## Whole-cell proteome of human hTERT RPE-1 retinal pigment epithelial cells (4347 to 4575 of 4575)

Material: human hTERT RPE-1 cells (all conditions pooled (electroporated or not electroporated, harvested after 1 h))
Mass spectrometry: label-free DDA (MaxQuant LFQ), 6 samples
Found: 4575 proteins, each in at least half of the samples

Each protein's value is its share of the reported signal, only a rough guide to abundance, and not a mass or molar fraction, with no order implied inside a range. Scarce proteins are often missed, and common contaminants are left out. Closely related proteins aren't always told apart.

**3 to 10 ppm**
{"Symbol": "ABCC4", "Protein name": "ATP-binding cassette sub-family C member 4"}
{"Symbol": "ABCD1", "Protein name": "ATP-binding cassette sub-family D member 1"}
{"Symbol": "ABCG2", "Protein name": "Broad substrate specificity ATP-binding cassette transporter ABCG2"}
{"Symbol": "ABLIM1", "Protein name": "Actin-binding LIM protein 1"}
{"Symbol": "AHR", "Protein name": "Aryl hydrocarbon receptor"}
{"Symbol": "AJUBA", "Protein name": "LIM domain-containing protein ajuba"}
{"Symbol": "ALDH5A1", "Protein name": "Succinate-semialdehyde dehydrogenase, mitochondrial"}
{"Symbol": "ALKBH5", "Protein name": "RNA demethylase ALKBH5"}
{"Symbol": "AMOTL2", "Protein name": "Angiomotin-like protein 2"}
{"Symbol": "APAF1", "Protein name": "Apoptotic protease-activating factor 1"}
{"Symbol": "ARFGEF2", "Protein name": "Brefeldin A-inhibited guanine nucleotide-exchange protein 2"}
{"Symbol": "ATR", "Protein name": "Serine/threonine-protein kinase ATR"}
{"Symbol": "B3GALT6", "Protein name": "Beta-1,3-galactosyltransferase 6"}
{"Symbol": "BCL10", "Protein name": "B-cell lymphoma/leukemia 10"}
{"Symbol": "BECN1", "Protein name": "Beclin-1"}
{"Symbol": "BLOC1S2", "Protein name": "Biogenesis of lysosome-related organelles complex 1 subunit 2"}
{"Symbol": "C14orf119", "Protein name": "Uncharacterized protein C14orf119"}
{"Symbol": "C1orf174", "Protein name": "UPF0688 protein C1orf174"}
{"Symbol": "C5orf22", "Protein name": "UPF0489 protein C5orf22"}
{"Symbol": "CANT1", "Protein name": "Soluble calcium-activated nucleotidase 1"}
{"Symbol": "CASP2", "Protein name": "Caspase-2"}
{"Symbol": "CBX8", "Protein name": "Chromobox protein homolog 8"}
{"Symbol": "CCDC134", "Protein name": "Coiled-coil domain-containing protein 134"}
{"Symbol": "CCNL1", "Protein name": "Cyclin-L1"}
{"Symbol": "CD55", "Protein name": "Complement decay-accelerating factor"}
{"Symbol": "CETN3", "Protein name": "Centrin-3"}
{"Symbol": "CHD8", "Protein name": "Chromodomain-helicase-DNA-binding protein 8"}
{"Symbol": "CHRAC1", "Protein name": "Chromatin accessibility complex protein 1"}
{"Symbol": "CHTF18", "Protein name": "Chromosome transmission fidelity protein 18 homolog"}
{"Symbol": "COA1", "Protein name": "Cytochrome c oxidase assembly factor 1 homolog"}
{"Symbol": "COL4A2", "Protein name": "Collagen alpha-2(IV) chain"}
{"Symbol": "COX11", "Protein name": "Cytochrome c oxidase assembly protein COX11, mitochondrial"}
{"Symbol": "CSNK1G3/CSNK1G2", "Protein name": "Casein kinase I isoform gamma-3"}
{"Symbol": "CTDP1", "Protein name": "RNA polymerase II subunit A C-terminal domain phosphatase"}
{"Symbol": "CUTC", "Protein name": "Copper homeostasis protein cutC homolog"}
{"Symbol": "CXADR", "Protein name": "Coxsackievirus and adenovirus receptor"}
{"Symbol": "DDX10", "Protein name": "Probable ATP-dependent RNA helicase DDX10"}
{"Symbol": "DECR2", "Protein name": "Peroxisomal 2,4-dienoyl-CoA reductase [(3E)-enoyl-CoA-producing]"}
{"Symbol": "DHODH", "Protein name": "Dihydroorotate dehydrogenase (quinone), mitochondrial"}
{"Symbol": "DHX8", "Protein name": "ATP-dependent RNA helicase DHX8"}
{"Symbol": "DICER1", "Protein name": "Endoribonuclease Dicer"}
{"Symbol": "DLC1", "Protein name": "Rho GTPase-activating protein 7"}
{"Symbol": "DNAJC17", "Protein name": "DnaJ homolog subfamily C member 17"}
{"Symbol": "DOCK5", "Protein name": "Dedicator of cytokinesis protein 5"}
{"Symbol": "DYRK1A", "Protein name": "Dual specificity tyrosine-phosphorylation-regulated kinase 1A"}
{"Symbol": "EPHX4", "Protein name": "Epoxide hydrolase 4"}
{"Symbol": "ERMP1", "Protein name": "Endoplasmic reticulum metallopeptidase 1"}
{"Symbol": "ETNK1", "Protein name": "Ethanolamine kinase 1"}
{"Symbol": "EYA3", "Protein name": "Protein phosphatase EYA3"}
{"Symbol": "FAM32A", "Protein name": "Protein FAM32A"}
{"Symbol": "FDFT1", "Protein name": "Squalene synthase"}
{"Symbol": "FOXJ3", "Protein name": "Forkhead box protein J3"}
{"Symbol": "GLIPR2", "Protein name": "Golgi-associated plant pathogenesis-related protein 1"}
{"Symbol": "GPC1", "Protein name": "Glypican-1"}
{"Symbol": "GRB10", "Protein name": "Growth factor receptor-bound protein 10"}
{"Symbol": "GSTCD", "Protein name": "Glutathione S-transferase C-terminal domain-containing protein"}
{"Symbol": "GTF2H1", "Protein name": "General transcription factor IIH subunit 1"}
{"Symbol": "HAUS1", "Protein name": "HAUS augmin like complex subunit 1"}
{"Symbol": "HS2ST1", "Protein name": "Heparan sulfate 2-O-sulfotransferase 1"}
{"Symbol": "HSCB", "Protein name": "Iron-sulfur cluster co-chaperone protein HscB"}
{"Symbol": "IFI27L2", "Protein name": "Interferon alpha-inducible protein 27-like protein 2"}
{"Symbol": "IL6ST", "Protein name": "Interleukin-6 receptor subunit beta"}
{"Symbol": "INTS6", "Protein name": "Integrator complex subunit 6"}
{"Symbol": "INTS7", "Protein name": "Integrator complex subunit 7"}
{"Symbol": "ITSN2", "Protein name": "Intersectin-2"}
{"Symbol": "LAMTOR4", "Protein name": "Ragulator complex protein LAMTOR4"}
{"Symbol": "LOXL1", "Protein name": "Lysyl oxidase homolog 1"}
{"Symbol": "LPGAT1", "Protein name": "Acyl-CoA:lysophosphatidylglycerol acyltransferase 1"}
{"Symbol": "LRP10", "Protein name": "Low-density lipoprotein receptor-related protein 10"}
{"Symbol": "MAEA", "Protein name": "E3 ubiquitin-protein transferase MAEA"}
{"Symbol": "MAP7D3", "Protein name": "MAP7 domain-containing protein 3"}
{"Symbol": "MARK2", "Protein name": "Serine/threonine-protein kinase MARK2"}
{"Symbol": "MBD3", "Protein name": "Methyl-CpG-binding domain protein 3"}
{"Symbol": "MCM3AP", "Protein name": "Germinal-center associated nuclear protein"}
{"Symbol": "MED29", "Protein name": "Mediator of RNA polymerase II transcription subunit 29"}
{"Symbol": "MED6", "Protein name": "Mediator of RNA polymerase II transcription subunit 6"}
{"Symbol": "MKLN1", "Protein name": "Muskelin"}
{"Symbol": "MMTAG2", "Protein name": "Multiple myeloma tumor-associated protein 2"}
{"Symbol": "MORC2", "Protein name": "ATPase MORC2"}
{"Symbol": "MTCL2", "Protein name": "Microtubule cross-linking factor 2"}
{"Symbol": "NCAPD3", "Protein name": "Condensin-2 complex subunit D3"}
{"Symbol": "NCBP2AS2", "Protein name": "Protein NCBP2AS2"}
{"Symbol": "NCOR1", "Protein name": "Nuclear receptor corepressor 1"}
{"Symbol": "NIPBL", "Protein name": "Nipped-B-like protein"}
{"Symbol": "NISCH", "Protein name": "Nischarin"}
{"Symbol": "NOL8", "Protein name": "Nucleolar protein 8"}
{"Symbol": "PDXP", "Protein name": "Chronophin"}
{"Symbol": "PEX3", "Protein name": "Peroxisomal biogenesis factor 3"}
{"Symbol": "PHACTR4", "Protein name": "Phosphatase and actin regulator 4"}
{"Symbol": "PIGG", "Protein name": "GPI ethanolamine phosphate transferase 2, catalytic subunit"}
{"Symbol": "PLEKHA7", "Protein name": "Pleckstrin homology domain-containing family A member 7"}
{"Symbol": "PLGRKT", "Protein name": "Plasminogen receptor (KT)"}
{"Symbol": "POP4", "Protein name": "Ribonuclease P protein subunit p29"}
{"Symbol": "PPOX", "Protein name": "Protoporphyrinogen oxidase"}
{"Symbol": "PPP1R11", "Protein name": "E3 ubiquitin-protein ligase PPP1R11"}
{"Symbol": "PPP1R12C", "Protein name": "Protein phosphatase 1 regulatory subunit 12C"}
{"Symbol": "PPP2R5A", "Protein name": "Serine/threonine-protein phosphatase 2A 56 kDa regulatory subunit alpha isoform"}
{"Symbol": "PPP4R3B", "Protein name": "Serine/threonine-protein phosphatase 4 regulatory subunit 3B"}
{"Symbol": "PPP6R2", "Protein name": "Serine/threonine-protein phosphatase 6 regulatory subunit 2"}
{"Symbol": "PRRC2B", "Protein name": "Protein PRRC2B"}
{"Symbol": "PSMC3IP", "Protein name": "Homologous-pairing protein 2 homolog"}
{"Symbol": "QPCTL", "Protein name": "Glutaminyl-peptide cyclotransferase-like protein"}
{"Symbol": "RAB33B", "Protein name": "Ras-related protein Rab-33B"}
{"Symbol": "RAB38", "Protein name": "Ras-related protein Rab-38"}
{"Symbol": "RABGEF1", "Protein name": "Rab5 GDP/GTP exchange factor"}
{"Symbol": "RCOR3", "Protein name": "REST corepressor 3"}
{"Symbol": "RFT1", "Protein name": "Man(5)GlcNAc(2)-PP-dolichol translocation protein RFT1"}
{"Symbol": "RFX1", "Protein name": "MHC class II regulatory factor RFX1"}
{"Symbol": "RINT1", "Protein name": "RAD50-interacting protein 1"}
{"Symbol": "RPAP1", "Protein name": "RNA polymerase II-associated protein 1"}
{"Symbol": "RRM2B", "Protein name": "Ribonucleoside-diphosphate reductase subunit M2 B"}
{"Symbol": "RSRC1", "Protein name": "Serine/Arginine-related protein 53"}
{"Symbol": "SKA3", "Protein name": "Spindle and kinetochore-associated protein 3"}
{"Symbol": "SLC12A2", "Protein name": "Solute carrier family 12 member 2"}
{"Symbol": "SLC12A9", "Protein name": "Solute carrier family 12 member 9"}
{"Symbol": "SLC20A2", "Protein name": "Sodium-dependent phosphate transporter 2"}
{"Symbol": "SLC30A6", "Protein name": "Zinc transporter 6"}
{"Symbol": "SLC5A6", "Protein name": "Sodium-dependent multivitamin transporter"}
{"Symbol": "SLU7", "Protein name": "Pre-mRNA-splicing factor SLU7"}
{"Symbol": "SMC6", "Protein name": "Structural maintenance of chromosomes protein 6"}
{"Symbol": "SORBS2", "Protein name": "Sorbin and SH3 domain-containing protein 2"}
{"Symbol": "SPRYD4", "Protein name": "SPRY domain-containing protein 4"}
{"Symbol": "SS18", "Protein name": "Protein SSXT"}
{"Symbol": "STING1", "Protein name": "Stimulator of interferon genes protein"}
{"Symbol": "STK10", "Protein name": "Serine/threonine-protein kinase 10"}
{"Symbol": "STK25", "Protein name": "Serine/threonine-protein kinase 25"}
{"Symbol": "STX16", "Protein name": "Syntaxin-16"}
{"Symbol": "STXBP5", "Protein name": "Syntaxin-binding protein 5"}
{"Symbol": "SUSD5", "Protein name": "Sushi domain-containing protein 5"}
{"Symbol": "SYNRG", "Protein name": "Synergin gamma"}
{"Symbol": "SYT1", "Protein name": "Synaptotagmin-1"}
{"Symbol": "TAB2", "Protein name": "TGF-beta-activated kinase 1 and MAP3K7-binding protein 2"}
{"Symbol": "TAF9B/TAF9", "Protein name": "Transcription initiation factor TFIID subunit 9B"}
{"Symbol": "TANC1", "Protein name": "Protein TANC1"}
{"Symbol": "TANK", "Protein name": "TRAF family member-associated NF-kappa-B activator"}
{"Symbol": "TARBP2", "Protein name": "RISC-loading complex subunit TARBP2"}
{"Symbol": "TBP/TBPL2", "Protein name": "TATA-box-binding protein"}
{"Symbol": "TCP11L1", "Protein name": "T-complex protein 11-like protein 1"}
{"Symbol": "TDP1", "Protein name": "Tyrosyl-DNA phosphodiesterase 1"}
{"Symbol": "TDP2", "Protein name": "Tyrosyl-DNA phosphodiesterase 2"}
{"Symbol": "TGFB2", "Protein name": "Transforming growth factor beta-2 proprotein"}
{"Symbol": "THTPA", "Protein name": "Thiamine-triphosphatase"}
{"Symbol": "TLN2", "Protein name": "Talin-2"}
{"Symbol": "TMEM87B", "Protein name": "Transmembrane protein 87B"}
{"Symbol": "TONSL", "Protein name": "Tonsoku-like protein"}
{"Symbol": "TRAFD1", "Protein name": "TRAF-type zinc finger domain-containing protein 1"}
{"Symbol": "TRAPPC13", "Protein name": "Trafficking protein particle complex subunit 13"}
{"Symbol": "TRAPPC2B/TRAPPC2", "Protein name": "Trafficking protein particle complex subunit 2B"}
{"Symbol": "TRHDE", "Protein name": "Thyrotropin-releasing hormone-degrading ectoenzyme"}
{"Symbol": "TRIM27", "Protein name": "Zinc finger protein RFP"}
{"Symbol": "TRIM3", "Protein name": "Tripartite motif-containing protein 3"}
{"Symbol": "TTC38", "Protein name": "Tetratricopeptide repeat protein 38"}
{"Symbol": "TTC39C", "Protein name": "Tetratricopeptide repeat protein 39C"}
{"Symbol": "TTK", "Protein name": "Dual specificity protein kinase TTK"}
{"Symbol": "UBAC2", "Protein name": "Ubiquitin-associated domain-containing protein 2"}
{"Symbol": "UFSP2", "Protein name": "Ufm1-specific protease 2"}
{"Symbol": "URB1", "Protein name": "Nucleolar pre-ribosomal-associated protein 1"}
{"Symbol": "USP16", "Protein name": "Ubiquitin carboxyl-terminal hydrolase 16"}
{"Symbol": "USP4", "Protein name": "Ubiquitin carboxyl-terminal hydrolase 4"}
{"Symbol": "VPS51", "Protein name": "Vacuolar protein sorting-associated protein 51 homolog"}
{"Symbol": "WDR76", "Protein name": "WD repeat-containing protein 76"}
{"Symbol": "XPC", "Protein name": "DNA repair protein complementing XP-C cells"}
{"Symbol": "XPO4", "Protein name": "Exportin-4"}
{"Symbol": "ZBTB38", "Protein name": "Zinc finger and BTB domain-containing protein 38"}
{"Symbol": "ZCCHC24", "Protein name": "Zinc finger CCHC domain-containing protein 24"}
{"Symbol": "ZDHHC5", "Protein name": "Palmitoyltransferase ZDHHC5"}
{"Symbol": "ZEB1", "Protein name": "Zinc finger E-box-binding homeobox 1"}
{"Symbol": "ZFYVE16", "Protein name": "Zinc finger FYVE domain-containing protein 16"}
{"Symbol": "ZGPAT", "Protein name": "Zinc finger CCCH-type with G patch domain-containing protein"}
{"Symbol": "ZNF148", "Protein name": "Zinc finger protein 148"}
{"Symbol": "ZNF512", "Protein name": "Zinc finger protein 512"}

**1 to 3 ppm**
{"Gene name": "AGAP3", "Description": "Arf-GAP with GTPase, ANK repeat and PH domain-containing protein 3"}
{"Gene name": "AGPAT3", "Description": "1-acyl-sn-glycerol-3-phosphate acyltransferase gamma"}
{"Gene name": "AIRIM", "Description": "AFG2-interacting ribosome maturation factor"}
{"Gene name": "ANKZF1", "Description": "tRNA endonuclease ANKZF1"}
{"Gene name": "ARFGEF3", "Description": "Brefeldin A-inhibited guanine nucleotide-exchange protein 3"}
{"Gene name": "ARIH2", "Description": "E3 ubiquitin-protein ligase ARIH2"}
{"Gene name": "ATG13", "Description": "Autophagy-related protein 13"}
{"Gene name": "BAIAP2", "Description": "BAR/IMD domain-containing adapter protein 2"}
{"Gene name": "BCS1L", "Description": "Mitochondrial chaperone BCS1"}
{"Gene name": "BPTF", "Description": "Nucleosome-remodeling factor subunit BPTF"}
{"Gene name": "BRAP", "Description": "BRCA1-associated protein"}
{"Gene name": "CAMSAP1", "Description": "Calmodulin-regulated spectrin-associated protein 1"}
{"Gene name": "CASC3", "Description": "Protein CASC3"}
{"Gene name": "CCDC59", "Description": "Thyroid transcription factor 1-associated protein 26"}
{"Gene name": "CDK5RAP1", "Description": "Mitochondrial tRNA methylthiotransferase CDK5RAP1"}
{"Gene name": "CDYL/CDY1/CDY2A", "Description": "Chromodomain Y-like protein"}
{"Gene name": "CENPC", "Description": "Centromere protein C"}
{"Gene name": "CENPS", "Description": "Centromere protein S"}
{"Gene name": "CLPTM1L", "Description": "Lipid scramblase CLPTM1L"}
{"Gene name": "COIL", "Description": "Coilin"}
{"Gene name": "CTBS", "Description": "Di-N-acetylchitobiase"}
{"Gene name": "CWC22", "Description": "Pre-mRNA-splicing factor CWC22 homolog"}
{"Gene name": "CYP2U1", "Description": "Cytochrome P450 2U1"}
{"Gene name": "DMAC2L", "Description": "ATP synthase subunit s, mitochondrial"}
{"Gene name": "DNAAF10", "Description": "Dynein axonemal assembly factor 10"}
{"Gene name": "ECM1", "Description": "Extracellular matrix protein 1"}
{"Gene name": "EHMT2", "Description": "Histone-lysine N-methyltransferase EHMT2"}
{"Gene name": "GLE1", "Description": "mRNA export factor GLE1"}
{"Gene name": "GRK2", "Description": "Beta-adrenergic receptor kinase 1"}
{"Gene name": "HDDC3", "Description": "Guanosine-3',5'-bis(diphosphate) 3'-pyrophosphohydrolase MESH1"}
{"Gene name": "HSD17B7", "Description": "3-keto-steroid reductase/17-beta-hydroxysteroid dehydrogenase 7"}
{"Gene name": "INPP5F", "Description": "Phosphatidylinositide phosphatase SAC2"}
{"Gene name": "KIRREL1", "Description": "Kin of IRRE-like protein 1"}
{"Gene name": "KLHL22", "Description": "Kelch-like protein 22"}
{"Gene name": "MEAF6", "Description": "Chromatin modification-related protein MEAF6"}
{"Gene name": "MED23", "Description": "Mediator of RNA polymerase II transcription subunit 23"}
{"Gene name": "MIB1", "Description": "E3 ubiquitin-protein ligase MIB1"}
{"Gene name": "MLST8", "Description": "Target of rapamycin complex subunit LST8"}
{"Gene name": "NARS2", "Description": "Asparaginyl-tRNA synthetase"}
{"Gene name": "NOP10", "Description": "H/ACA ribonucleoprotein complex subunit 3"}
{"Gene name": "NSMCE4A", "Description": "Non-structural maintenance of chromosomes element 4 homolog A"}
{"Gene name": "PCBP4", "Description": "Poly(rC)-binding protein 4"}
{"Gene name": "PCF11", "Description": "Pre-mRNA cleavage complex 2 protein Pcf11"}
{"Gene name": "PLK1", "Description": "Serine/threonine-protein kinase PLK1"}
{"Gene name": "PTBP2", "Description": "Polypyrimidine tract-binding protein 2"}
{"Gene name": "R3HDM1", "Description": "R3H domain-containing protein 1"}
{"Gene name": "RAPGEF6", "Description": "Rap guanine nucleotide exchange factor 6"}
{"Gene name": "RBM33", "Description": "RNA-binding protein 33"}
{"Gene name": "SHOC2", "Description": "Leucine-rich repeat protein SHOC-2"}
{"Gene name": "STEAP1/STEAP1B", "Description": "STEAP1 protein"}
{"Gene name": "STOM", "Description": "Stomatin"}
{"Gene name": "STX2", "Description": "Syntaxin-2"}
{"Gene name": "TERF2", "Description": "Telomeric repeat-binding factor 2"}
{"Gene name": "TMEM259", "Description": "Membralin"}
{"Gene name": "TMEM70", "Description": "Transmembrane protein 70, mitochondrial"}
{"Gene name": "TRAPPC12", "Description": "Trafficking protein particle complex subunit 12"}
{"Gene name": "USP28", "Description": "Ubiquitin carboxyl-terminal hydrolase 28"}
{"Gene name": "VAV2", "Description": "Guanine nucleotide exchange factor VAV2"}